Ppil2 – RING-type E3 ubiquitin transferase in Cricetulus griseus [G3HFY4]

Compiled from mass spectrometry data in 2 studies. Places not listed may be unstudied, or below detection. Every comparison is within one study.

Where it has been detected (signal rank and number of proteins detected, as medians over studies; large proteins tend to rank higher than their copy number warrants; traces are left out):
• CHO-K1GS cells; rank 2300 of 4700 (1 study)
• CHO-K1 cells; rank 2900 of 5000 (2 studies, 2200 to 3500)

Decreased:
• non-antibody-producing CHO-K1GS cells grown in shake-flask culture | stationary phase (168 h) vs exponential growth phase (96 h) | 2.4× (n=4)